Prdx4 (thioredoxin-dependent peroxiredoxin) in Mesocricetus auratus

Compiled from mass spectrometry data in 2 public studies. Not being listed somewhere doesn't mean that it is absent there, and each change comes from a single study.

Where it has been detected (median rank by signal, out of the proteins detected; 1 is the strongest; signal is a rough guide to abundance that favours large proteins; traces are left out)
• BHK-21 cells [no. 410 of 7000 (1 study)]
• inferior colliculus [no. 470 of 5000 (1 study)]

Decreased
• 4 °C cold exposure vs 37 °C — hamster BHK-21 fibroblast cells — 1.5× (n=4)